TGGT1_248670 – V-type H(+)-translocating pyrophosphatase VP1 in Toxoplasma gondii

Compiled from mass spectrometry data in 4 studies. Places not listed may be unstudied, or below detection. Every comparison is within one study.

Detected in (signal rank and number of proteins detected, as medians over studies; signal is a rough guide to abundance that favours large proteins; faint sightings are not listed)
• tachyzoites | rank 1400 of 4800 (2 studies, 1100 to 1700)
• cultured cells | rank 1600 of 2600 (1 study)

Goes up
• Toxoplasma gondii tachyzoites (RH dKU80 background) complemented with TgPRO, grown in human fibroblasts and isolated | RNA-binding-deficient TgPRO mutant vs wild-type TgPRO, both at ambient 21% oxygen | 3.2-fold (n=3)
• Toxoplasma gondii tachyzoites (RH dKU80 background) complemented with TgPRO, grown in human fibroblasts and isolated | RNA-binding-deficient TgPRO mutant vs wild-type TgPRO, both at reduced 1% oxygen | 3.1-fold (n=3)